## LOC103635265 Methylesterase 3 in Zea mays

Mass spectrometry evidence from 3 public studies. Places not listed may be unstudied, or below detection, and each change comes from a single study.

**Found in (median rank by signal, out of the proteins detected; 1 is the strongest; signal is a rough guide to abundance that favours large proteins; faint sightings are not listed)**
leaf [rank 680 of 1500 (1 study)]
root [rank 840 of 1600 (2 studies, 360 to 1300)]

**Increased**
drought (40% field capacity) vs ambient moisture (80% field capacity), both with autoclaved inoculum [roots of greenhouse-grown maize plants inoculated with Andropogon virginicus soil rhizobiota]: 3.6× (n=3)

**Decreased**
PEG osmotic stress vs control in tolerant line [leaves of popcorn maize seedlings of the osmotic-tolerant inbred line 1824-2]: quantified only in Tolerant control (n=3)
PEG osmotic stress vs control in sensitive line [leaves of popcorn maize seedlings of the osmotic-sensitive inbred line 1877-3]: 6.3× (n=3)